## Chlamydomonas reinhardtii CHLRE_06g284250v5 (Chlorophyll a-b binding protein, chloroplastic)

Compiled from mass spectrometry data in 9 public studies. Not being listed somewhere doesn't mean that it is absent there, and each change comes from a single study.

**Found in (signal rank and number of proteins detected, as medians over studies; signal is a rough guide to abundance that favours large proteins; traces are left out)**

- cultured cells [#130 of 2700 (7 studies, 4 to 1400)]

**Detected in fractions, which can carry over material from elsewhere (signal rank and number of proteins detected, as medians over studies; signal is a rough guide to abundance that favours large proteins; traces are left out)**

- cultured cells, thylakoid membranes [#10 of 1300 (1 study)]
- cultured cells, membranes [#300 of 1800 (1 study)]